== Proteins of a Proteus mirabilis and Escherichia coli dual-species biofilm grown in diluted human urine (rows 1–409 of 5324) ==

Proteus mirabilis HI4320 and uropathogenic Escherichia coli CFT073 are common co-colonizers of long-term urinary catheters. Here the two species were seeded together and grown for 24 hours as a biofilm in pooled human urine diluted with saline, in 24-well plates. Biofilm from several wells was scraped and pooled, and peptides were matched against a combined protein database for both species and Enterococcus faecalis. Only peptides unique to one protein were used.

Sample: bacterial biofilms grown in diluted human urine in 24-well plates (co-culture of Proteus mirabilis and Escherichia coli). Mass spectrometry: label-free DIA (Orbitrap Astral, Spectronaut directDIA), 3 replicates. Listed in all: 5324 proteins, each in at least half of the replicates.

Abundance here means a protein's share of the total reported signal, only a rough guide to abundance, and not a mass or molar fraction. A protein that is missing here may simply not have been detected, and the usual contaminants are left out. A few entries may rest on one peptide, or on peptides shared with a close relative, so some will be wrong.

* WP_004247686.1 – porin OmpA — 34000 ppm
* WP_004248171.1 – Lpp/OprI family alanine-zipper lipoprotein — 18000 ppm
* WP_001528868.1 – porin OmpA — 8400 ppm
* WP_004247675.1 – porin — 7400 ppm
* WP_000153502.1 – glyceraldehyde-3-phosphate dehydrogenase — 7200 ppm
* WP_004246922.1 – HU family DNA-binding protein — 7100 ppm
* WP_004247207.1 – peroxiredoxin C — 6500 ppm
* WP_012368567.1 — 6200 ppm
* WP_001293148.1 – pseudouridine-5'-phosphate glycosidase — 6100 ppm
* groEL – Chaperonin GroEL — 6000 ppm
* WP_004243268.1 – glyceraldehyde-3-phosphate dehydrogenase — 5500 ppm
* WP_012367683.1 — 4600 ppm
* WP_004248713.1 – OmpH family outer membrane protein — 4400 ppm
* dnaK – Chaperone protein DnaK — 4100 ppm
* WP_004246387.1 – argininosuccinate synthase — 3700 ppm
* WP_004244145.1 – acetoin reductase — 3700 ppm
* WP_000729117.1 – chaperonin GroEL — 3400 ppm
* rplA – Large ribosomal subunit protein uL1 — 3200 ppm
* rplJ – Large ribosomal subunit protein uL10 — 3200 ppm
* WP_004247317.1 – hypothetical protein — 3200 ppm
* pgk – Phosphoglycerate kinase — 3200 ppm
* atpA – ATP synthase subunit alpha — 3100 ppm
* sucC – Succinate--CoA ligase [ADP-forming] subunit beta — 3100 ppm
* WP_004248916.1 – ribosome hibernation promoting factor — 3000 ppm
* WP_004249098.1 – dipeptide ABC transporter periplasmic-binding protein DppA — 3000 ppm
* fusA – Elongation factor G — 3000 ppm
* WP_000648420.1 – murein lipoprotein Lpp — 3000 ppm
* WP_004244410.1 – citrate synthase — 3000 ppm
* WP_004244491.1 – cystathionine beta-lyase — 2900 ppm
* groES – Co-chaperonin GroES — 2900 ppm
* WP_004246200.1 – RidA family protein — 2800 ppm
* WP_004245720.1 – aspartate ammonia-lyase — 2700 ppm
* WP_001295748.1 – molecular chaperone OsmY — 2700 ppm
* WP_001298659.1 – starvation-sensing protein RspA — 2600 ppm
* WP_004243800.1 – PTS glucose transporter subunit IIA — 2600 ppm
* acpP – Acyl carrier protein — 2600 ppm
* WP_000111269.1 – phosphoglycerate kinase — 2600 ppm
* WP_004245246.1 – YqjD family protein — 2600 ppm
* WP_004243092.1 – thiol peroxidase — 2600 ppm
* WP_001044513.1 – nucleoid-associated protein HU-alpha — 2500 ppm
* tig – Trigger factor — 2500 ppm
* WP_004242845.1 – alkyl hydroperoxide reductase subunit C — 2400 ppm
* WP_004246355.1 – thioredoxin TrxA — 2400 ppm
* rplF – Large ribosomal subunit protein uL6 — 2300 ppm
* WP_001280776.1 – thioredoxin TrxA — 2300 ppm
* WP_004243069.1 – BON domain-containing protein — 2300 ppm
* rplK – Large ribosomal subunit protein uL11 — 2300 ppm
* WP_004244496.1 – DNA starvation/stationary phase protection protein Dps — 2300 ppm
* WP_000124700.1 – elongation factor G — 2200 ppm
* WP_004244077.1 – dihydrolipoyl dehydrogenase — 2200 ppm
* rplO – Large ribosomal subunit protein uL15 — 2200 ppm
* tsf – Elongation factor Ts — 2100 ppm
* WP_012367757.1 — 2100 ppm
* WP_004244080.1 – pyruvate dehydrogenase (acetyl-transferring), homodimeric type — 2000 ppm
* WP_001295272.1 – malate dehydrogenase — 2000 ppm
* WP_004244955.1 – transketolase — 2000 ppm
* tal – Transaldolase — 2000 ppm
* rpsI – Small ribosomal subunit protein uS9 — 1900 ppm
* WP_000271401.1 – 50S ribosomal protein L21 — 1900 ppm
* secB – Protein-export protein SecB — 1900 ppm
* WP_012367667.1 — 1900 ppm
* WP_004247229.1 – nucleoid-associated protein HU-beta — 1900 ppm
* rpoB – DNA-directed RNA polymerase subunit beta — 1900 ppm
* gpmA – 2,3-bisphosphoglycerate-dependent phosphoglycerate mutase — 1800 ppm
* dps – DNA protection during starvation protein from Escherichia coli — 1800 ppm
* eno – Enolase — 1800 ppm
* WP_004243249.1 – histone-like nucleoid-structuring protein H-NS — 1800 ppm
* WP_004243743.1 – beta-ketoacyl-ACP synthase I — 1800 ppm
* WP_004244422.1 – cytochrome ubiquinol oxidase subunit I — 1800 ppm
* WP_012367734.1 – amino acid aminotransferase — 1800 ppm
* WP_000836083.1 – Zn-dependent oxidoreductase — 1700 ppm
* WP_004244067.1 – bifunctional aconitate hydratase 2/2-methylisocitrate dehydratase — 1700 ppm
* WP_004247120.1 – NADP-dependent isocitrate dehydrogenase — 1700 ppm
* WP_001238917.1 – 50S ribosomal protein L15 — 1700 ppm
* WP_004250016.1 – dihydrodipicolinate synthase family protein — 1700 ppm
* mdh – Malate dehydrogenase — 1700 ppm
* WP_004245282.1 – stringent starvation protein SspA — 1700 ppm
* rpsD – Small ribosomal subunit protein uS4 — 1700 ppm
* WP_004248606.1 – YceI family protein — 1700 ppm
* WP_004247424.1 – glycine betaine/L-proline ABC transporter substrate-binding protein ProX — 1600 ppm
* WP_004249689.1 – 30S ribosomal protein S13 — 1600 ppm
* rplN – Large ribosomal subunit protein uL14 — 1600 ppm
* WP_000091945.1 – 50S ribosomal protein L6 — 1600 ppm
* WP_004246941.1 – DNA-directed RNA polymerase subunit alpha — 1600 ppm
* WP_000883409.1 – divalent cation tolerance protein CutA — 1600 ppm
* WP_004246889.1 – FKBP-type peptidyl-prolyl cis-trans isomerase — 1500 ppm
* rplB – Large ribosomal subunit protein uL2 — 1500 ppm
* WP_004248927.1 – amidohydrolase — 1500 ppm
* WP_001176745.1 – F0F1 ATP synthase subunit alpha — 1500 ppm
* WP_004244416.1 – succinate dehydrogenase flavoprotein subunit — 1500 ppm
* ridA – 2-iminobutanoate/2-iminopropanoate deaminase from Escherichia coli — 1500 ppm
* WP_004244519.1 – NADP-dependent phosphogluconate dehydrogenase — 1500 ppm
* metE – 5-methyltetrahydropteroyltriglutamate--homocysteine methyltransferase — 1500 ppm
* WP_012367747.1 — 1500 ppm
* WP_004246260.1 – inorganic diphosphatase — 1400 ppm
* WP_004244421.1 – succinate--CoA ligase subunit alpha — 1400 ppm
* WP_004246354.1 – transcription termination factor Rho — 1400 ppm
* glyA – Serine hydroxymethyltransferase — 1400 ppm
* WP_000529945.1 – 30S ribosomal protein S3 — 1400 ppm
* WP_004244586.1 – 30S ribosomal protein S1 — 1400 ppm
* WP_004244272.1 – bifunctional UDP-sugar hydrolase/5'-nucleotidase UshA — 1400 ppm
* WP_012368045.1 – protein YebF — 1300 ppm
* rplQ – Large ribosomal subunit protein bL17 — 1300 ppm
* WP_004245336.1 – acetyl-CoA carboxylase biotin carboxylase subunit — 1300 ppm
* WP_000102485.1 – dihydrolipoyl dehydrogenase — 1300 ppm
* ilvC – Ketol-acid reductoisomerase (NADP(+)) — 1300 ppm
* ihfA – Integration host factor subunit alpha — 1300 ppm
* WP_004242563.1 – copper homeostasis periplasmic binding protein CopC — 1300 ppm
* atpD – ATP synthase subunit beta — 1300 ppm
* WP_000091955.1 – 50S ribosomal protein L28 — 1300 ppm
* WP_004243453.1 – class I fructose-bisphosphate aldolase — 1300 ppm
* WP_004243989.1 – universal stress protein — 1300 ppm
* WP_000087285.1 – transketolase — 1300 ppm
* WP_012367981.1 – lactoylglutathione lyase — 1300 ppm
* ndk – Nucleoside diphosphate kinase — 1300 ppm
* WP_012367735.1 — 1200 ppm
* katA – Catalase — 1200 ppm
* WP_012367934.1 – xylose isomerase — 1200 ppm
* accC – Biotin carboxylase from Escherichia coli — 1200 ppm
* WP_001207201.1 – 50S ribosomal protein L10 — 1200 ppm
* WP_004245101.1 – cytochrome o ubiquinol oxidase subunit II — 1200 ppm
* ihfB – Integration host factor subunit beta — 1200 ppm
* WP_004248133.1 – outer membrane protein OmpW — 1200 ppm
* rplI – Large ribosomal subunit protein bL9 — 1200 ppm
* frr – Ribosome-recycling factor — 1200 ppm
* WP_004245053.1 – peptidase T — 1200 ppm
* WP_004243045.1 – superoxide dismutase family protein — 1200 ppm
* WP_004243798.1 – phosphocarrier protein Hpr — 1200 ppm
* WP_004247257.1 – phosphoenolpyruvate hydrolase family protein — 1200 ppm
* WP_001096200.1 – 50S ribosomal protein L5 — 1200 ppm
* WP_004244418.1 – 2-oxoglutarate dehydrogenase E1 component — 1200 ppm
* rplE – Large ribosomal subunit protein uL5 — 1200 ppm
* WP_004244174.1 – aldehyde dehydrogenase family protein — 1200 ppm
* PMI2289 – UPF0325 protein PMI2289 — 1200 ppm
* rpmB – Large ribosomal subunit protein bL28 — 1200 ppm
* WP_004243172.1 – phosphoenolpyruvate synthase — 1200 ppm
* adk – Adenylate kinase — 1200 ppm
* WP_004246273.1 – peptidylprolyl isomerase — 1200 ppm
* WP_004246946.1 – 30S ribosomal protein S5 — 1100 ppm
* WP_004243417.1 – thioredoxin-dependent thiol peroxidase — 1100 ppm
* WP_004244758.1 – ATP-dependent chaperone ClpB — 1100 ppm
* argB – Acetylglutamate kinase — 1100 ppm
* WP_001287378.1 – histone-like nucleoid-structuring protein H-NS — 1100 ppm
* WP_000829818.1 – 30S ribosomal protein S9 — 1100 ppm
* WP_012367557.1 – siderophore ABC transporter substrate-binding protein — 1100 ppm
* WP_012368873.1 – type IV secretion system protein — 1100 ppm
* WP_001026276.1 – co-chaperone GroES — 1100 ppm
* WP_001096684.1 – 50S ribosomal protein L1 — 1100 ppm
* WP_000090775.1 – 30S ribosomal protein S13 — 1100 ppm
* WP_004245895.1 – NADPH:quinone reductase — 1100 ppm
* WP_001216676.1 – 30S ribosomal protein S6 — 1100 ppm
* rplS – Large ribosomal subunit protein bL19 — 1100 ppm
* WP_012367948.1 — 1100 ppm
* PMI1113 – Probable transcriptional regulatory protein PMI1113 — 1100 ppm
* WP_000043483.1 – NADP-dependent phosphogluconate dehydrogenase — 1100 ppm
* mscL – Large-conductance mechanosensitive channel — 1100 ppm
* WP_000228473.1 – leucine-responsive transcriptional regulator Lrp — 1100 ppm
* WP_000775540.1 – succinate dehydrogenase flavoprotein subunit — 1100 ppm
* serC – Phosphoserine aminotransferase — 1100 ppm
* metK – S-adenosylmethionine synthase — 1100 ppm
* WP_012367446.1 – 2,5-didehydrogluconate reductase DkgA — 1100 ppm
* WP_004244279.1 – molecular chaperone HtpG — 1100 ppm
* WP_004249769.1 – aspartate-semialdehyde dehydrogenase — 1000 ppm
* WP_004248152.1 – glutathione transferase GstA — 1000 ppm
* nagB – Glucosamine-6-phosphate deaminase from Escherichia coli — 1000 ppm
* WP_000516135.1 – molecular chaperone DnaK — 1000 ppm
* WP_004248924.1 – serine endoprotease DegQ — 1000 ppm
* WP_000224879.1 – purine-nucleoside phosphorylase — 1000 ppm
* WP_000036723.1 – phosphopyruvate hydratase — 1000 ppm
* WP_000301640.1 — 1000 ppm
* WP_000218217.1 – glyoxalase III HchA — 1000 ppm
* metE – 5-methyltetrahydropteroyltriglutamate--homocysteine methyltransferase from Escherichia coli — 1000 ppm
* WP_000817178.1 – beta-ketoacyl-ACP synthase I — 990 ppm
* fabA – 3-hydroxydecanoyl-[acyl-carrier-protein] dehydratase — 990 ppm
* hslU – ATP-dependent protease ATPase subunit HslU — 990 ppm
* WP_000522415.1 – potassium binding protein Kbp — 980 ppm
* WP_001048602.1 – ADP-forming succinate--CoA ligase subunit beta — 980 ppm
* WP_004246068.1 – transcription antiterminator/RNA stability regulator CspE — 980 ppm
* WP_001039046.1 – osmotically-inducible lipoprotein OsmE — 980 ppm
* WP_004248511.1 – serine protease inhibitor ecotin — 970 ppm
* WP_012367936.1 – MalY/PatB family protein — 970 ppm
* WP_004246958.1 – 30S ribosomal protein S3 — 970 ppm
* WP_004252266.1 – aminoacyl-histidine dipeptidase — 960 ppm
* WP_000069437.1 – aspartate ammonia-lyase — 960 ppm
* rplU – Large ribosomal subunit protein bL21 — 950 ppm
* WP_012367980.1 – enoyl-ACP reductase FabI — 950 ppm
* WP_000815434.1 – 6-phosphogluconolactonase — 950 ppm
* WP_000838261.1 – FKBP-type peptidyl-prolyl cis-trans isomerase — 950 ppm
* WP_000239596.1 – lipoprotein toxin entericidin B — 940 ppm
* rplP – Large ribosomal subunit protein uL16 — 940 ppm
* WP_000152307.1 – peroxiredoxin OsmC — 940 ppm
* WP_001196062.1 – 50S ribosomal protein L9 — 930 ppm
* WP_001085926.1 – 50S ribosomal protein L11 — 930 ppm
* WP_004248707.1 – MetQ/NlpA family lipoprotein — 920 ppm
* WP_001057453.1 – outer membrane lipoprotein Slp — 920 ppm
* WP_004244776.1 – S-ribosylhomocysteine lyase — 920 ppm
* WP_004248535.1 – phosphoglycerate dehydrogenase — 910 ppm
* WP_012368717.1 — 910 ppm
* WP_012368108.1 – PTS sugar transporter subunit IIB — 900 ppm
* WP_004245226.1 – two-component system response regulator ArcA — 900 ppm
* WP_000084632.1 – molybdenum cofactor biosynthesis protein B — 900 ppm
* WP_012367547.1 — 890 ppm
* WP_000301864.1 – 50S ribosomal protein L2 — 890 ppm
* WP_000758956.1 – molecular chaperone Skp — 880 ppm
* WP_004243205.1 – universal stress protein — 880 ppm
* WP_012368895.1 – ArsA-related P-loop ATPase — 870 ppm
* rpiA – Ribose-5-phosphate isomerase A — 870 ppm
* WP_004246272.1 – 3'(2'),5'-bisphosphate nucleotidase CysQ — 870 ppm
* WP_004244664.1 – asparagine--tRNA ligase — 860 ppm
* WP_004243799.1 – phosphoenolpyruvate-protein phosphotransferase PtsI — 860 ppm
* infC – Translation initiation factor IF-3 — 850 ppm
* WP_012368678.1 — 840 ppm
* WP_012367434.1 — 830 ppm
* WP_004248168.1 – pyruvate kinase PykF — 820 ppm
* WP_000024951.1 – ketol-acid reductoisomerase — 820 ppm
* tpiA – Triosephosphate isomerase — 820 ppm
* WP_012368692.1 – DNA-processing protein DprA — 820 ppm
* metG – Methionine--tRNA ligase — 820 ppm
* WP_000034375.1 – class II fructose-bisphosphate aldolase — 810 ppm
* WP_004248215.1 – oligopeptide ABC transporter substrate-binding protein OppA — 810 ppm
* WP_000025458.1 – succinate--CoA ligase subunit alpha — 810 ppm
* WP_000941212.1 – 50S ribosomal protein L16 — 810 ppm
* WP_004242823.1 – DUF1471 family protein YdgH — 800 ppm
* deoD – Purine nucleoside phosphorylase DeoD-type — 800 ppm
* WP_001443233.1 – transcription-repair coupling factor — 800 ppm
* WP_000816471.1 – phosphopentomutase — 800 ppm
* rraA – Regulator of ribonuclease activity A — 800 ppm
* WP_000353897.1 – NupC/NupG family nucleoside CNT transporter — 800 ppm
* WP_000526706.1 – mannitol dehydrogenase family protein — 800 ppm
* gcvP – Glycine dehydrogenase (decarboxylating) — 790 ppm
* WP_000048688.1 – type I glyceraldehyde-3-phosphate dehydrogenase — 790 ppm
* WP_000070621.1 – stress response protein ElaB — 780 ppm
* WP_004245378.1 – M48 family metallopeptidase — 770 ppm
* WP_001162094.1 – DNA-directed RNA polymerase subunit alpha — 770 ppm
* WP_000730252.1 – gluconate operon transcriptional repressor GntR — 770 ppm
* WP_012368079.1 – D-amino-acid transaminase — 770 ppm
* WP_001198388.1 – trigger factor — 770 ppm
* WP_000135224.1 – 30S ribosomal protein S4 — 770 ppm
* WP_000522247.1 – PTS glucose transporter subunit IIA — 770 ppm
* WP_012368007.1 — 770 ppm
* WP_004243573.1 – transcription antiterminator/RNA stability regulator CspE — 770 ppm
* aphA – Class B acid phosphatase — 760 ppm
* WP_000444487.1 – NADP-dependent isocitrate dehydrogenase — 750 ppm
* purC – Phosphoribosylaminoimidazole-succinocarboxamide synthase — 750 ppm
* dapD – 2,3,4,5-tetrahydropyridine-2,6-dicarboxylate N-succinyltransferase — 750 ppm
* WP_004242824.1 – Re/Si-specific NAD(P)(+) transhydrogenase subunit alpha — 750 ppm
* kdsA – 2-dehydro-3-deoxyphosphooctonate aldolase — 750 ppm
* WP_001235102.1 – ATP-dependent chaperone ClpB — 750 ppm
* WP_012368731.1 — 750 ppm
* pckA – Phosphoenolpyruvate carboxykinase (ATP) — 740 ppm
* WP_004246627.1 – tryptophan--tRNA ligase — 740 ppm
* WP_000034402.1 – cysteine synthase A — 730 ppm
* nagB – Glucosamine-6-phosphate deaminase — 730 ppm
* WP_004246792.1 – two-component system response regulator OmpR — 730 ppm
* WP_012368845.1 – isoprenoid biosynthesis glyoxalase ElbB — 730 ppm
* WP_012368459.1 — 720 ppm
* WP_004246081.1 – transcriptional repressor MprA — 720 ppm
* WP_000940121.1 – 30S ribosomal protein S5 — 720 ppm
* WP_004246856.1 – RidA family protein — 720 ppm
* WP_004243837.1 – aminopeptidase PepB — 720 ppm
* WP_004246801.1 – glutamate--ammonia ligase — 720 ppm
* WP_000103754.1 – acyl carrier protein — 710 ppm
* rpsB – Small ribosomal subunit protein uS2 — 710 ppm
* WP_004249619.1 – NAD-dependent succinate-semialdehyde dehydrogenase — 710 ppm
* WP_004243203.1 – universal stress protein — 710 ppm
* WP_004246040.1 – amino acid ABC transporter substrate-binding protein — 700 ppm
* upp – Uracil phosphoribosyltransferase — 700 ppm
* WP_004245456.1 – acetyl-CoA carboxylase carboxyl transferase subunit alpha — 700 ppm
* WP_000579833.1 – 50S ribosomal protein L3 — 700 ppm
* WP_004243490.1 – sodium/proline symporter PutP — 690 ppm
* WP_004245023.1 – iron transporter — 690 ppm
* WP_004244249.1 – peptidylprolyl isomerase B — 680 ppm
* WP_004248988.1 – tonB-system energizer ExbB — 680 ppm
* WP_000093271.1 – PTS mannitol transporter subunit IICBA — 680 ppm
* WP_000920840.1 – L-fucose mutarotase — 680 ppm
* WP_012367573.1 – outer membrane protein assembly factor BamD — 680 ppm
* WP_004244046.1 – Xaa-Pro aminopeptidase — 680 ppm
* WP_004244952.1 – class II fructose-bisphosphate aldolase — 680 ppm
* WP_001295305.1 – 2,3-diphosphoglycerate-dependent phosphoglycerate mutase — 680 ppm
* WP_012367449.1 — 670 ppm
* rplM – Large ribosomal subunit protein uL13 — 670 ppm
* WP_004244820.1 – glutathione synthase — 670 ppm
* WP_000129551.1 – class I fructose-bisphosphate aldolase — 670 ppm
* WP_004244998.1 – RNA polymerase-binding protein DksA — 670 ppm
* WP_000750139.1 – NADPH-dependent L-lysine N(6)-monooxygenase IucD — 670 ppm
* WP_004244138.1 – 3-isopropylmalate dehydrogenase — 660 ppm
* WP_012368300.1 — 650 ppm
* WP_004249797.1 – NirD/YgiW/YdeI family stress tolerance protein — 650 ppm
* WP_001181005.1 – 30S ribosomal protein S10 — 640 ppm
* maeA – NAD-dependent malic enzyme — 640 ppm
* WP_000750398.1 – YgdI/YgdR family lipoprotein — 640 ppm
* rpsL – Small ribosomal subunit protein uS12 — 640 ppm
* WP_000069368.1 — 640 ppm
* WP_004243415.1 – 4-hydroxy-tetrahydrodipicolinate synthase — 630 ppm
* WP_004248998.1 – bifunctional 2',3'-cyclic-nucleotide 2'-phosphodiesterase/3'-nucleotidase — 630 ppm
* WP_000462701.1 – aspartate transaminase — 630 ppm
* WP_012368886.1 – H-NS family nucleoid-associated regulatory protein — 630 ppm
* WP_004243414.1 – outer membrane protein assembly factor BamC — 630 ppm
* WP_004244834.1 – YggL family protein — 630 ppm
* WP_000555630.1 – iron/manganese ABC transporter substrate-binding protein SitA — 630 ppm
* WP_000506492.1 – enoyl-ACP reductase FabI — 630 ppm
* WP_001181473.1 – 2-oxoglutarate dehydrogenase E1 component — 630 ppm
* WP_004244807.1 – D-sedoheptulose 7-phosphate isomerase — 630 ppm
* WP_254892905.1 – nucleoid-associated protein HU-beta — 620 ppm
* WP_012368879.1 – TrbM/KikA/MpfK family conjugal transfer protein — 620 ppm
* WP_004244802.1 – Na(+)-translocating NADH-quinone reductase subunit C — 620 ppm
* WP_004246662.1 – NADP-specific glutamate dehydrogenase — 620 ppm
* tnaA – Tryptophanase from Escherichia coli — 620 ppm
* WP_004247605.1 – serine hydrolase — 620 ppm
* WP_012368226.1 — 620 ppm
* pflB – Formate acetyltransferase 1 from Escherichia coli — 610 ppm
* WP_004247010.1 – curved DNA-binding protein — 610 ppm
* WP_000045172.1 – uridine phosphorylase — 610 ppm
* WP_004250839.1 – NADP-dependent oxaloacetate-decarboxylating malate dehydrogenase — 610 ppm
* WP_004243978.1 – sodium/sugar symporter — 610 ppm
* WP_000800512.1 – bifunctional 4-hydroxy-2-oxoglutarate aldolase/2-dehydro-3-deoxy-phosphogluconate aldolase — 600 ppm
* WP_012368490.1 – amino acid aminotransferase — 600 ppm
* rpsO – Small ribosomal subunit protein uS15 — 600 ppm
* WP_001295469.1 – 4-hydroxy-tetrahydrodipicolinate synthase — 600 ppm
* WP_004245082.1 – thioesterase family protein — 600 ppm
* WP_000801189.1 – Gfo/Idh/MocA family oxidoreductase — 600 ppm
* grpE – Protein GrpE — 600 ppm
* WP_004242594.1 – metal ABC transporter substrate-binding protein — 590 ppm
* WP_004248507.1 – UDP-glucose 4-epimerase GalE — 590 ppm
* WP_000130100.1 – 30S ribosomal protein S17 — 580 ppm
* WP_004246365.1 – branched-chain amino acid transaminase — 580 ppm
* WP_001295373.1 – cysteine desulfurase — 580 ppm
* infB – Translation initiation factor IF-2 — 580 ppm
* WP_004243822.1 – cytoskeleton protein RodZ — 580 ppm
* WP_001350462.1 — 580 ppm
* WP_004243139.1 – superoxide dismutase — 580 ppm
* pepQ – Xaa-Pro dipeptidase — 580 ppm
* WP_004245142.1 – preprotein translocase subunit YajC — 580 ppm
* rplT – Large ribosomal subunit protein bL20 — 570 ppm
* WP_004246127.1 – uridine phosphorylase — 570 ppm
* WP_000785834.1 – citrate synthase — 570 ppm
* WP_004244541.1 – GrxA family glutaredoxin — 570 ppm
* deoC – Deoxyribose-phosphate aldolase — 570 ppm
* WP_001007140.1 – enterobactin biosynthesis bifunctional isochorismatase/aryl carrier protein EntB — 570 ppm
* thiI – tRNA sulfurtransferase — 570 ppm
* atpF – ATP synthase subunit b — 570 ppm
* WP_004243298.1 – DUF4822 domain-containing protein — 570 ppm
* WP_012367443.1 – carbamoyl-phosphate synthase large subunit — 570 ppm
* WP_000091149.1 – pyruvate kinase — 570 ppm
* WP_012368878.1 – cag pathogenicity island Cag12 family protein — 560 ppm
* WP_004244576.1 – formate C-acetyltransferase — 560 ppm
* wrbA – NAD(P)H dehydrogenase (quinone) from Escherichia coli — 560 ppm
* purA – Adenylosuccinate synthetase — 560 ppm
* WP_000257293.1 – stringent starvation protein SspA — 560 ppm
* ppc – Phosphoenolpyruvate carboxylase — 560 ppm
* WP_012367982.1 — 560 ppm
* aroA – 3-phosphoshikimate 1-carboxyvinyltransferase — 550 ppm
* WP_000065253.1 – 50S ribosomal protein L19 — 550 ppm
* WP_004242665.1 – ribose-phosphate diphosphokinase — 550 ppm
* rbfA – Ribosome-binding factor A — 550 ppm
* WP_000780912.1 – glutaredoxin 2 — 550 ppm
* ppa – Inorganic pyrophosphatase from Escherichia coli — 550 ppm
* WP_004243246.1 – bifunctional acetaldehyde-CoA/alcohol dehydrogenase — 550 ppm
* WP_012368523.1 — 550 ppm
* glmM – Phosphoglucosamine mutase — 550 ppm
* WP_001304331.1 – pyruvate kinase PykF — 550 ppm
* WP_004247230.1 – peptidylprolyl isomerase — 540 ppm
* WP_012368885.1 – type IA DNA topoisomerase — 540 ppm
* WP_004244804.1 – Na(+)-translocating NADH-quinone reductase subunit A — 540 ppm
* WP_001216368.1 – 50S ribosomal protein L17 — 540 ppm
* WP_004243165.1 – Fe-S cluster assembly protein SufB — 540 ppm
* gcvT – Aminomethyltransferase from Escherichia coli — 540 ppm
* WP_001298634.1 – crotonobetaine/carnitine-CoA ligase — 540 ppm, found in 2 of 3
* WP_000567511.1 – adenosine deaminase — 540 ppm
* WP_004251467.1 – manganese/iron ABC transporter ATP-binding protein — 530 ppm
* WP_000818114.1 – translation elongation factor Ts — 530 ppm
* WP_000098598.1 – transketolase — 530 ppm
* WP_004242782.1 – septum site-determining protein MinD — 530 ppm
* WP_004246016.1 – N-acetylglucosamine-specific PTS transporter subunit IIBC — 530 ppm
* WP_004243391.1 – IMP dehydrogenase — 530 ppm
* WP_012367670.1 – peptidoglycan-associated lipoprotein Pal — 530 ppm
* rplR – Large ribosomal subunit protein uL18 — 530 ppm
* gadB – Glutamate decarboxylase beta from Escherichia coli — 530 ppm
* WP_004245287.1 – Z-ring associated protein ZapG — 530 ppm
* WP_000627804.1 – autonomous glycyl radical cofactor GrcA — 520 ppm
* otnC – 3-oxo-tetronate 4-phosphate decarboxylase from Escherichia coli — 520 ppm
* WP_012368224.1 – small-conductance mechanosensitive channel MscS — 520 ppm
* WP_001216325.1 – triose-phosphate isomerase — 520 ppm
* WP_002414112.1 — 520 ppm
* WP_000211229.1 – FKBP-type peptidyl-prolyl cis-trans isomerase — 520 ppm
* WP_004245923.1 – bifunctional 4-hydroxy-2-oxoglutarate aldolase/2-dehydro-3-deoxy-phosphogluconate aldolase — 510 ppm
* WP_012367436.1 – molybdopterin adenylyltransferase — 510 ppm
* ileS – Isoleucine--tRNA ligase — 510 ppm
* WP_001174452.1 – aldo/keto reductase — 510 ppm
* WP_004249862.1 – acetate--CoA ligase — 510 ppm
* efp – Elongation factor P — 510 ppm
* WP_001181004.1 – 30S ribosomal protein S10 — 510 ppm
* serS – Serine--tRNA ligase — 510 ppm
* WP_004248982.1 – iron-containing alcohol dehydrogenase — 500 ppm
* WP_004243002.1 – class II fumarate hydratase — 500 ppm
* WP_004245038.1 – carbonate dehydratase — 490 ppm
* WP_004245330.1 – rod shape-determining protein MreB — 490 ppm
* WP_004248391.1 – phosphate acetyltransferase — 490 ppm
* WP_004244779.1 – alanine--tRNA ligase — 490 ppm
* ilvD – Dihydroxy-acid dehydratase — 490 ppm
* WP_002362655.1 – DNA polymerase III subunit delta — 490 ppm
* argR – Arginine repressor — 490 ppm
* WP_001298717.1 – acid-activated periplasmic chaperone HdeB — 490 ppm
* WP_002413654.1 — 490 ppm
* WP_004246429.1 – 6-phosphofructokinase — 480 ppm
* WP_004245218.1 – peroxide stress protein YaaA — 480 ppm
* WP_001144069.1 – 30S ribosomal protein S21 — 480 ppm
* WP_012368665.1 – NAD-dependent epimerase — 480 ppm
* hisS – Histidine--tRNA ligase — 480 ppm

Outer membrane proteins dominate the top of the list, led by a P. mirabilis OmpA porin, an Lpp/OprI-family lipoprotein and other porins, with the E. coli counterparts (OmpA, murein lipoprotein Lpp) also high. Glycolytic enzymes, chaperones, ribosomal proteins and stationary-phase or stress proteins such as Dps, OsmY, RspA and peroxiredoxins also rank high, as expected for a 24-hour biofilm. Because the list mixes two organisms, a protein's rank reflects how much of the biofilm each species makes up as well as its expression within that species.